Inositol-1-monophosphatase (IMPA1), Cavia porcellus [H0W9R6]

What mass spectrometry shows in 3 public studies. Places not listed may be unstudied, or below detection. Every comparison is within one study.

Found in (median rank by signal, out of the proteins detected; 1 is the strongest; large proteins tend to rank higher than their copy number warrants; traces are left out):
retina — rank 650 of 6600 (1 study)
choroid — rank 860 of 6700 (1 study)
cochlea — rank 500 of 1300 (1 study)
sclera — rank 1100 of 6100 (1 study)

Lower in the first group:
aortic constriction plus isoproterenol heart failure vs sham control — left ventricle free wall of guinea pig hearts — 1.4× (n=4)